**T-complex protein 1 subunit alpha (TCP1), Saccharomyces cerevisiae [P12612]**

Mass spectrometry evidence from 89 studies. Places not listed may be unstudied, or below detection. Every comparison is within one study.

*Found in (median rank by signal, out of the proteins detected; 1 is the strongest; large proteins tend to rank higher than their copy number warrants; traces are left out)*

cultured cells  rank 410 of 3000 (84 studies, middle half 320 to 580)
meiotic cells  rank 630 of 2600 (1 study)
colonies  rank 930 of 2500 (1 study)

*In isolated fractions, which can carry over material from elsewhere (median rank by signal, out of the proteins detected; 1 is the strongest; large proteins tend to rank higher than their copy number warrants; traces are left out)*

cultured cells, carbonate-washed membranes  rank 120 of 2900 (1 study)
cultured cells, 24,000 g pellet  rank 200 of 3400 (1 study)
cultured cells, cytosol  rank 180 of 2600 (1 study)
cultured cells, 78,000 g pellet  rank 190 of 2800 (1 study)
cultured cells, 12,000 g pellet  rank 220 of 3600 (1 study)
cultured cells, crude membranes  rank 260 of 3500 (1 study)
cultured cells, insoluble fraction  rank 260 of 3000 (2 studies, 200 to 310)
cultured cells, ribosomes  rank 200 of 1900 (1 study)
cultured cells, 6,000 g pellet  rank 330 of 4000 (1 study)
cultured cells, 1,000 g pellet  rank 380 of 3900 (1 study)
cultured cells, ER membranes, Elo3 immunoisolation  rank 280 of 2100 (1 study)
cultured cells, 3,000 g pellet  rank 430 of 3900 (1 study)
cultured cells, ER membranes, Rtn1 immunoisolation  rank 330 of 1600 (1 study)
cultured cells, soluble fraction  rank 430 of 2700 (3 studies, 350 to 440)
cultured cells, chromatin  rank 580 of 4300 (2 studies, 420 to 740)
cultured cells, mitochondria  rank 1000 of 4100 (1 study)

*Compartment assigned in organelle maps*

cytosol  yeast cells

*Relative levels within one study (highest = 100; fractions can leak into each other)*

fractions of cultured cells: cytosol 100, 78,000 g pellet 76, 24,000 g pellet 62, 12,000 g pellet 54, down to 3,000 g pellet 41

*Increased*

37 °C for 30 min then recovery at 25 °C vs 25 °C [soluble fraction of Saccharomyces cerevisiae cultures]: 1.6x (n=3)
Zeocin vs untreated, in wild-type cells [chromatin fraction of alpha-factor G1-arrested Saccharomyces cerevisiae cells]: 1.4x (n=3)

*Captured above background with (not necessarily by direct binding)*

HA-Gid11 pull-down vs untagged control, cells grown on ethanol [anti-HA pull-downs from Saccharomyces cerevisiae cells grown on ethanol]: 3.4x (n=4)
V5-Pdr3 pull-down vs untagged control, both under import stress [anti-V5 pull-downs of V5-Pdr3 from W303 yeast cells vs anti-V5 pull-downs from W303 yeast cells (no V5 tag control)]: 2.2x (n=2)

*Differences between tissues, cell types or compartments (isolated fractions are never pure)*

pellet vs supernatant fraction, unstressed [high-speed sedimentation fractions of cross-linked lysate of Saccharomyces cerevisiae cells expressing Myc-tagged Tpk3]: 4.4x lower (n=3)
Elo3-isolated ER membranes vs whole cell lysate [Saccharomyces cerevisiae cells expressing Elo3 bait grown in SCD complete medium]: 1.7x higher (n=3)
Rtn1-isolated ER membranes vs whole cell lysate [Saccharomyces cerevisiae cells expressing Rtn1 bait grown in SCD complete medium]: 2.1x higher (n=3)